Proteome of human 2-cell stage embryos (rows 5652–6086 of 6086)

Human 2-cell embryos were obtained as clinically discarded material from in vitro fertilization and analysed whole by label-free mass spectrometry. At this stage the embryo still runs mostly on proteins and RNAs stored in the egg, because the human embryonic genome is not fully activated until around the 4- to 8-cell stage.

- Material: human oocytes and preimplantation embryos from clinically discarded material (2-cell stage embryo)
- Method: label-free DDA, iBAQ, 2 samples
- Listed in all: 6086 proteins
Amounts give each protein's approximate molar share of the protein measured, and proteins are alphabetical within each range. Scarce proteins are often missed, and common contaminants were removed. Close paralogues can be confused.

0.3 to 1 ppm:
gene	name
ABCC1	Multidrug resistance-associated protein 1
ATP11B	Phospholipid-transporting ATPase IF
CLTCL1	Clathrin heavy chain 2
CSK	Tyrosine-protein kinase CSK
DEPDC1B	DEP domain-containing protein 1B
DPP6	A-type potassium channel modulatory protein DPP6
EEIG2	EEIG family member 2
ETAA1	Ewing's tumor-associated antigen 1
GATB	Glutamyl-tRNA(Gln) amidotransferase subunit B, mitochondrial
GLI1	Zinc finger protein GLI1
ITGA9	Integrin alpha-9
LRRC14	Leucine-rich repeat-containing protein 14
MTMR10	Myotubularin-related protein 10
MYO5C	Unconventional myosin-Vc
NBEAL1	Neurobeachin-like protein 1
NR2F6	Nuclear receptor subfamily 2 group F member 6
OPLAH	5-oxoprolinase
RRN3	RNA polymerase I-specific transcription initiation factor RRN3
SEMA4B	Semaphorin-4B
SORBS1	Sorbin and SH3 domain-containing protein 1
STAT2	Signal transducer and activator of transcription 2
TBC1D24	TBC1 domain family member 24
TMEM192	Transmembrane protein 192
TTC31	Tetratricopeptide repeat protein 31
ZDHHC6	Palmitoyltransferase ZDHHC6
ZFP3	Zinc finger protein 3 homolog
ZNF423	Zinc finger protein 423
ZNF462	Zinc finger protein 462

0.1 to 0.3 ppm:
gene	protein
AATF	Protein AATF
ABL1	Tyrosine-protein kinase ABL1
ACAP1	Arf-GAP with coiled-coil, ANK repeat and PH domain-containing protein 1
ADNP	Activity-dependent neuroprotector homeobox protein
AGL	Glycogen debranching enzyme
AHNAK2	Protein AHNAK2
AKAP8	A-kinase anchor protein 8
ALDH1L2	Mitochondrial 10-formyltetrahydrofolate dehydrogenase
AMOTL2	Angiomotin-like protein 2
ANK3	Ankyrin-3
ANKMY2	Ankyrin repeat and MYND domain-containing protein 2
ANKS1B	Ankyrin repeat and sterile alpha motif domain-containing protein 1B
ANO5	Anoctamin-5
ANPEP	Aminopeptidase N
APEX2	DNA-(apurinic or apyrimidinic site) endonuclease 2
ARHGAP21	Rho GTPase-activating protein 21
ARHGEF10	Rho guanine nucleotide exchange factor 10
ARHGEF11	Rho guanine nucleotide exchange factor 11
ARID2	AT-rich interactive domain-containing protein 2
ARNT	Aryl hydrocarbon receptor nuclear translocator
ASB6	Ankyrin repeat and SOCS box protein 6
ASCC3	Activating signal cointegrator 1 complex subunit 3
ASXL2	Putative Polycomb group protein ASXL2
ATAT1	Alpha-tubulin N-acetyltransferase 1
ATP9B	Probable phospholipid-transporting ATPase IIB
ATRIP	ATR-interacting protein
ATXN10	Ataxin-10
ATXN7L1	Ataxin-7-like protein 1
BAZ1A	Bromodomain adjacent to zinc finger domain protein 1A
BDP1	Transcription factor TFIIIB component B'' homolog
BICD2	Protein bicaudal D homolog 2
BICRA	BRD4-interacting chromatin-remodeling complex-associated protein
BRPF1	Peregrin
BRWD3	Bromodomain and WD repeat-containing protein 3
CACNA2D1	Voltage-dependent calcium channel subunit alpha-2/delta-1
CADPS2	Calcium-dependent secretion activator 2
CANT1	Soluble calcium-activated nucleotidase 1
CAPN5	Calpain-5
CCDC117	Coiled-coil domain-containing protein 117
CCDC77	Coiled-coil domain-containing protein 77
CCNB2	G2/mitotic-specific cyclin-B2
CCNT2	Cyclin-T2
CDK5RAP1	Mitochondrial tRNA methylthiotransferase CDK5RAP1
CDKAL1	Threonylcarbamoyladenosine tRNA methylthiotransferase
CDKN2AIP	CDKN2A-interacting protein
CELF5/CELF3/CELF4	CUGBP Elav-like family member 5
CEP128	Centrosomal protein of 128 kDa
CEP170B	Centrosomal protein of 170 kDa protein B
CEP70	Centrosomal protein of 70 kDa
CEP95	Centrosomal protein of 95 kDa
CHAF1B	Chromatin assembly factor 1 subunit B
CHPF2	Chondroitin sulfate glucuronyltransferase
CLSPN	Claspin
CLSTN3	Calsyntenin-3
CNN1	Calponin-1
CNOT2	CCR4-NOT transcription complex subunit 2
CNOT6	CCR4-NOT transcription complex subunit 6
CPAP	Centrosomal P4.1-associated protein
CPT1A	Carnitine O-palmitoyltransferase 1, liver isoform
CPXM1	Probable carboxypeptidase X1
CREBBP	CREB-binding protein
CSPG4	Chondroitin sulfate proteoglycan 4
CTSC	Dipeptidyl peptidase 1
CUL7	Cullin-7
CWF19L1	CWF19-like protein 1
CYB5R4	Cytochrome b5 reductase 4
CYTH2	Cytohesin-2
DAAM1	Disheveled-associated activator of morphogenesis 1
DCLK1	Serine/threonine-protein kinase DCLK1
DHX16	Pre-mRNA-splicing factor ATP-dependent RNA helicase DHX16
DHX34	Probable ATP-dependent RNA helicase DHX34
DHX57	Putative ATP-dependent RNA helicase DHX57
DICER1	Endoribonuclease Dicer
DLGAP1	Disks large-associated protein 1
DNAAF2	Protein kintoun
DNALI1	Axonemal dynein light intermediate polypeptide 1
DNMBP	Dynamin-binding protein
DOCK5	Dedicator of cytokinesis protein 5
DPP8	Dipeptidyl peptidase 8
EDEM2	ER degradation-enhancing alpha-mannosidase-like protein 2
EFCAB14	EF-hand calcium-binding domain-containing protein 14
EFR3A	Protein EFR3 homolog A
EHMT1	Histone-lysine N-methyltransferase EHMT1
EIF2D	Eukaryotic translation initiation factor 2D
EMILIN3	EMILIN-3
ENC1	Ectoderm-neural cortex protein 1
EPG5	Ectopic P granules protein 5 homolog
EPHA2	Ephrin type-A receptor 2
EPHB1	Ephrin type-B receptor 1
ERCC2	General transcription and DNA repair factor IIH helicase subunit XPD
ERCC4	DNA repair endonuclease XPF
ERCC5	DNA excision repair protein ERCC-5
ESCO2	N-acetyltransferase ESCO2
EXOG	Nuclease EXOG, mitochondrial
FAM117A	Protein FAM117A
FAM117B	Protein FAM117B
FAM120C	Constitutive coactivator of PPAR-gamma-like protein 2
FAM13A	Protein FAM13A
FAM193B	Protein FAM193B
FAM91A1	Protein FAM91A1
FANCA	Fanconi anemia group A protein
FBN1	Fibrillin-1
FGD4	FYVE, RhoGEF and PH domain-containing protein 4
FKBP8	Peptidyl-prolyl cis-trans isomerase FKBP8
FNBP1	Formin-binding protein 1
FOXRED1	FAD-dependent oxidoreductase domain-containing protein 1
FPGS	Folylpolyglutamate synthase, mitochondrial
FREM2	FRAS1-related extracellular matrix protein 2
FYN	Tyrosine-protein kinase Fyn
G2E3	G2/M phase-specific E3 ubiquitin-protein ligase
GALNT1	Polypeptide N-acetylgalactosaminyltransferase 1
GALNT10	Polypeptide N-acetylgalactosaminyltransferase 10
GHDC	GH3 domain-containing protein
GLA	Alpha-galactosidase A
GLCCI1	Glucocorticoid-induced transcript 1 protein
GLI2	Zinc finger protein GLI2
GLI3	Transcriptional activator GLI3
GOLGA1	Golgin subfamily A member 1
GON4L	GON-4-like protein
GPKOW	G-patch domain and KOW motifs-containing protein
GRAMD1A	Protein Aster-A
GTSE1	G2 and S phase-expressed protein 1
HARS2	Histidine--tRNA ligase, mitochondrial
HIP1R	Huntingtin-interacting protein 1-related protein
HP1BP3	Heterochromatin protein 1-binding protein 3
IFT172	Intraflagellar transport protein 172 homolog
INAVA	Innate immunity activator protein
INCENP	Inner centromere protein
INPPL1	Phosphatidylinositol 3,4,5-trisphosphate 5-phosphatase 2
INSR	Insulin receptor
INTS12	Integrator complex subunit 12
IQSEC2	IQ motif and SEC7 domain-containing protein 2
ITGB4	Integrin beta-4
ITGB5	Integrin beta-5
ITLN2/ITLN1	Intelectin-2
ITPKC	Inositol-trisphosphate 3-kinase C
IVNS1ABP	Influenza virus NS1A-binding protein
JADE2	E3 ubiquitin-protein ligase Jade-2
JAKMIP2	Janus kinase and microtubule-interacting protein 2
JAM3	Junctional adhesion molecule C
KANSL3	KAT8 regulatory NSL complex subunit 3
KAT2A	Histone acetyltransferase KAT2A
KAT6A	Histone acetyltransferase KAT6A
KAT6B	Histone acetyltransferase KAT6B
KBTBD4	Kelch repeat and BTB domain-containing protein 4
KCND2	A-type voltage-gated potassium channel KCND2
KDM5C	Lysine-specific demethylase 5C
KDR	Vascular endothelial growth factor receptor 2
KIDINS220	Kinase D-interacting substrate of 220 kDa
KIF13A	Kinesin-like protein KIF13A
KIF3C	Kinesin-like protein KIF3C
KIFC1	Kinesin-like protein KIFC1
KLHDC3	Kelch domain-containing protein 3
KLHL15	Kelch-like protein 15
KLHL24	Kelch-like protein 24
KMT2B	Histone-lysine N-methyltransferase 2B
KMT2C	Histone-lysine N-methyltransferase 2C
KMT5C	Histone-lysine N-methyltransferase KMT5C
KNL1	Outer kinetochore KNL1 complex subunit KNL1
KREMEN2	Kremen protein 2
LAMA5	Laminin subunit alpha-5
LAMC3	Laminin subunit gamma-3
LIMCH1	LIM and calponin homology domains-containing protein 1
LIMK2	LIM domain kinase 2
LMO7	LIM domain only protein 7
LRIG2	Leucine-rich repeats and immunoglobulin-like domains protein 2
LRP5	Low-density lipoprotein receptor-related protein 5
LRRC8C	Volume-regulated anion channel subunit LRRC8C
MAN2A2	Alpha-mannosidase 2x
MAP3K11	Mitogen-activated protein kinase kinase kinase 11
MAP3K6	Mitogen-activated protein kinase kinase kinase 6
MAPKBP1	Mitogen-activated protein kinase-binding protein 1
MARK3	MAP/microtubule affinity-regulating kinase 3
MAST2	Microtubule-associated serine/threonine-protein kinase 2
MBTPS1	Membrane-bound transcription factor site-1 protease
ME2	NAD-dependent malic enzyme, mitochondrial
MED17	Mediator of RNA polymerase II transcription subunit 17
MED27	Mediator of RNA polymerase II transcription subunit 27
MICAL3	[F-actin]-monooxygenase MICAL3
MMS22L	Protein MMS22-like
MOCOS	Molybdenum cofactor sulfurase
MPDZ	Multiple PDZ domain protein
MPG	DNA-3-methyladenine glycosylase
MRPL28	Large ribosomal subunit protein bL28m
MRPS9	Small ribosomal subunit protein uS9m
MRS2	Magnesium transporter MRS2 homolog, mitochondrial
MRTFB	Myocardin-related transcription factor B
MSL2	E3 ubiquitin-protein ligase MSL2
MYH11	Myosin-11
MYO1C	Unconventional myosin-Ic
MYO9A	Unconventional myosin-IXa
NAA16	N-alpha-acetyltransferase 16, NatA auxiliary subunit
NCAPG2	Condensin-2 complex subunit G2
NCDN	Neurochondrin
NCOA2	Nuclear receptor coactivator 2
NCOR1	Nuclear receptor corepressor 1
NDN	Necdin
NEDD4	E3 ubiquitin-protein ligase NEDD4
NHSL1	NHS-like protein 1
NHSL3	NHS-like protein 3
NOD1/ZFYVE19	Nucleotide-binding oligomerization domain-containing protein 1
NOLC1	Nucleolar and coiled-body phosphoprotein 1
NPR2	Atrial natriuretic peptide receptor 2
NR6A1	Nuclear receptor subfamily 6 group A member 1
NT5C3A	Cytosolic 5'-nucleotidase 3A
NUDT12	NAD-capped RNA hydrolase NUDT12
NUMBL	Numb-like protein
NXF1	Nuclear RNA export factor 1
NYNRIN	Protein NYNRIN
ODAD2	Outer dynein arm-docking complex subunit 2
OMA1	Metalloendopeptidase OMA1, mitochondrial
PALD1	Paladin
PALLD	Palladin
PARG	Poly(ADP-ribose) glycohydrolase
PARP14	Protein mono-ADP-ribosyltransferase PARP14
PBX1	Pre-B-cell leukemia transcription factor 1
PCDHB2	Protocadherin beta-2
PCNT	Pericentrin
PDE9A	High affinity cGMP-specific 3',5'-cyclic phosphodiesterase 9A
PDS5A	Sister chromatid cohesion protein PDS5 homolog A
PES1	Pescadillo homolog
PEX1	Peroxisomal ATPase PEX1
PFKFB3	6-phosphofructo-2-kinase/fructose-2,6-bisphosphatase 3
PHACTR4	Phosphatase and actin regulator 4
PHF20L1	PHD finger protein 20-like protein 1
PHLDB2	Pleckstrin homology-like domain family B member 2
PHYH	Phytanoyl-CoA dioxygenase, peroxisomal
PI4K2B	Phosphatidylinositol 4-kinase type 2-beta
PIDD1	p53-induced death domain-containing protein 1
PIK3C3	Phosphatidylinositol 3-kinase catalytic subunit type 3
PIK3CA	Phosphatidylinositol 4,5-bisphosphate 3-kinase catalytic subunit alpha isoform
PIK3R3	Phosphatidylinositol 3-kinase regulatory subunit gamma
PLBD2	Putative phospholipase B-like 2
PLCB1	1-phosphatidylinositol 4,5-bisphosphate phosphodiesterase beta-1
PLCG1	1-phosphatidylinositol 4,5-bisphosphate phosphodiesterase gamma-1
PLEKHA4	Pleckstrin homology domain-containing family A member 4
PLEKHG4B	Pleckstrin homology domain-containing family G member 4B
PLEKHM1	Pleckstrin homology domain-containing family M member 1
POLI	DNA polymerase iota
POLRMT	DNA-directed RNA polymerase, mitochondrial
PPIP5K1	Inositol hexakisphosphate and diphosphoinositol-pentakisphosphate kinase 1
PPP1R13B	Apoptosis-stimulating of p53 protein 1
PRKCA	Protein kinase C alpha type
PRPF31	U4/U6 small nuclear ribonucleoprotein Prp31
PRTG	Protogenin
PRUNE2	Protein prune homolog 2
PTGIS	Prostacyclin synthase
PTK7	Inactive tyrosine-protein kinase 7
PWP2	Periodic tryptophan protein 2 homolog
PYGM	Glycogen phosphorylase, muscle form
RAB11FIP5	Rab11 family-interacting protein 5
RAD18	E3 ubiquitin-protein ligase RAD18
RAD21	Double-strand-break repair protein rad21 homolog
RALGAPB	Ral GTPase-activating protein subunit beta
RANBP6	Ran-binding protein 6
RAPGEF2	Rap guanine nucleotide exchange factor 2
RAPGEF6	Rap guanine nucleotide exchange factor 6
RASGRF2	Ras-specific guanine nucleotide-releasing factor 2
RASSF8	Ras association domain-containing protein 8
RBM19	Probable RNA-binding protein 19
RECQL4	ATP-dependent DNA helicase Q4
RESF1	Retroelement silencing factor 1
RGL2	Ral guanine nucleotide dissociation stimulator-like 2
RMND1	Required for meiotic nuclear division protein 1 homolog
RPRD2	Regulation of nuclear pre-mRNA domain-containing protein 2
RPS6KC1	Ribosomal protein S6 kinase delta-1
SAFB	Scaffold attachment factor B1
SAMD1	Sterile alpha motif domain-containing protein 1
SASH1	SAM and SH3 domain-containing protein 1
SCAF1	Splicing factor, arginine/serine-rich 19
SCAP	Sterol regulatory element-binding protein cleavage-activating protein
SCPEP1	Retinoid-inducible serine carboxypeptidase
SDK2	Protein sidekick-2
SERINC3	Serine incorporator 3
SETD5	Histone-lysine N-methyltransferase SETD5
SETDB2	Histone-lysine N-methyltransferase SETDB2
SGF29	SAGA-associated factor 29
SH2D3A	SH2 domain-containing protein 3A
SH3D19	SH3 domain-containing protein 19
SHARPIN	Sharpin
SIAE	Sialate O-acetylesterase
SLC20A2	Sodium-dependent phosphate transporter 2
SLC25A17	Peroxisomal membrane protein PMP34
SLC4A1AP	Kanadaptin
SLF2	SMC5-SMC6 complex localization factor protein 2
SLK	STE20-like serine/threonine-protein kinase
SMAP2	Stromal membrane-associated protein 2
SMARCA1	SWI/SNF-related matrix-associated actin-dependent regulator of chromatin subfamily A member 1
SMARCAD1	SWI/SNF-related matrix-associated actin-dependent regulator of chromatin subfamily A containing DEAD/H box 1
SMG6	Telomerase-binding protein EST1A
SMYD4	Protein-lysine N-methyltransferase SMYD4
SNX13	Sorting nexin-13
SNX14	Sorting nexin-14
SORL1	Sortilin-related receptor
SOS1	Son of sevenless homolog 1
SOX13	Transcription factor SOX-13
SPINT1	Kunitz-type protease inhibitor 1
ST6GAL1	Beta-galactoside alpha-2,6-sialyltransferase 1
STIM1	Stromal interaction molecule 1
STK10	Serine/threonine-protein kinase 10
STK25	Serine/threonine-protein kinase 25
TACC2	Transforming acidic coiled-coil-containing protein 2
TAF1/TAF1L	Transcription initiation factor TFIID subunit 1
TANGO6	Transport and Golgi organization protein 6 homolog
TBC1D25	TBC1 domain family member 25
TBC1D2B	TBC1 domain family member 2B
TBCK	TBC domain-containing protein kinase-like protein
TECPR1	Tectonin beta-propeller repeat-containing protein 1
TENT4A	Terminal nucleotidyltransferase 4A
TFCP2	Alpha-globin transcription factor CP2
THAP12	52 kDa repressor of the inhibitor of the protein kinase
THAP4	Peroxynitrite isomerase THAP4
THAP9	DNA transposase THAP9
TOPORS	E3 ubiquitin-protein ligase Topors
TP53BP2	Apoptosis-stimulating of p53 protein 2
TRIM41	E3 ubiquitin-protein ligase TRIM41
TRIM45	E3 ubiquitin-protein ligase TRIM45
TRIM47	E3 ubiquitin-protein ligase TRIM47
TRIM54	Tripartite motif-containing protein 54
TRIO	Triple functional domain protein
TRIP11	Thyroid receptor-interacting protein 11
TTC21B	Tetratricopeptide repeat protein 21B
TTC39C	Tetratricopeptide repeat protein 39C
TTF2	Transcription termination factor 2
TTI1	TELO2-interacting protein 1 homolog
TTYH1	Protein tweety homolog 1
TUT1	Speckle targeted PIP5K1A-regulated poly(A) polymerase
TUT7	Terminal uridylyltransferase 7
TYRO3	Tyrosine-protein kinase receptor TYRO3
UBXN7	UBX domain-containing protein 7
USP34	Ubiquitin carboxyl-terminal hydrolase 34
USP37	Ubiquitin carboxyl-terminal hydrolase 37
WDFY3	WD repeat and FYVE domain-containing protein 3
WDR75	WD repeat-containing protein 75
WNK2	Serine/threonine-protein kinase WNK2
XPC	DNA repair protein complementing XP-C cells
YME1L1	ATP-dependent zinc metalloprotease YME1L1
ZBED4	Zinc finger BED domain-containing protein 4
ZBTB17	Zinc finger and BTB domain-containing protein 17
ZC3H4	Zinc finger CCCH domain-containing protein 4
ZC3HAV1L	Zinc finger CCCH-type antiviral protein 1-like
ZCCHC3	Zinc finger CCHC domain-containing protein 3
ZCCHC8	Zinc finger CCHC domain-containing protein 8
ZDBF2	DBF4-type zinc finger-containing protein 2
ZMIZ1	Zinc finger MIZ domain-containing protein 1
ZMYM2	Zinc finger MYM-type protein 2
ZMYM4	Zinc finger MYM-type protein 4
ZNF107	Zinc finger protein 107
ZNF226	Zinc finger protein 226
ZNF264	Zinc finger protein 264
ZNF507	Zinc finger protein 507
ZNF614	Zinc finger protein 614
ZNF618	Zinc finger protein 618
ZNF628	Zinc finger protein 628
ZNF652	Zinc finger protein 652
ZNF655	Zinc finger protein 655
ZNF777	Zinc finger protein 777
ZNF91	Zinc finger protein 91
ZNF92	Zinc finger protein 92
ZNFX1	NFX1-type zinc finger-containing protein 1
ZRANB3	DNA annealing helicase and endonuclease ZRANB3
ZSCAN29	Zinc finger and SCAN domain-containing protein 29
ZUP1	Zinc finger-containing ubiquitin peptidase 1

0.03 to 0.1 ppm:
gene name	protein name
ABR	Active breakpoint cluster region-related protein
APC	Adenomatous polyposis coli protein
BLTP1	Bridge-like lipid transfer protein family member 1
BLTP3B	Bridge-like lipid transfer protein family member 3B
BPTF	Nucleosome-remodeling factor subunit BPTF
CBFA2T2	Protein CBFA2T2
CCDC186	Coiled-coil domain-containing protein 186
CDC40	Pre-mRNA-processing factor 17
CDC42BPB	Serine/threonine-protein kinase MRCK beta
COG1	Conserved oligomeric Golgi complex subunit 1
DENND4C	DENN domain-containing protein 4C
FAM120A	Constitutive coactivator of PPAR-gamma-like protein 1
FBH1	F-box DNA helicase 1
GPR50	Melatonin-related receptor
HEATR5A	HEAT repeat-containing protein 5A
HEATR5B	HEAT repeat-containing protein 5B
IFT122	Intraflagellar transport protein 122 homolog
IFT88	Intraflagellar transport protein 88 homolog
INPP4A	Inositol polyphosphate-4-phosphatase type I A
INTS8	Integrator complex subunit 8
KIF2A	Kinesin-like protein KIF2A
MAN2B2	Epididymis-specific alpha-mannosidase
MYORG	Myogenesis-regulating glycosidase
NHS	Actin remodeling regulator NHS
NOM1	Nucleolar MIF4G domain-containing protein 1
NPAT	Protein NPAT
PACS2	Phosphofurin acidic cluster sorting protein 2
PATJ	InaD-like protein
PDZD2	PDZ domain-containing protein 2
PRR12	Proline-rich protein 12
RALGAPA1	Ral GTPase-activating protein subunit alpha-1
RAP1GAP	Rap1 GTPase-activating protein 1
RYR2	Ryanodine receptor 2
SETD2	Histone-lysine N-methyltransferase SETD2
SPEG	Striated muscle preferentially expressed protein kinase
SYDE1	Rho GTPase-activating protein SYDE1
TDP1	Tyrosyl-DNA phosphodiesterase 1
TRPC4AP	Short transient receptor potential channel 4-associated protein
VPS13D	Intermembrane lipid transfer protein VPS13D
YEATS2	YEATS domain-containing protein 2
ZFC3H1	Zinc finger C3H1 domain-containing protein
ZFYVE1	Zinc finger FYVE domain-containing protein 1

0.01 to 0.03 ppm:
gene	description
SZT2	KICSTOR complex protein SZT2
TTN	Titin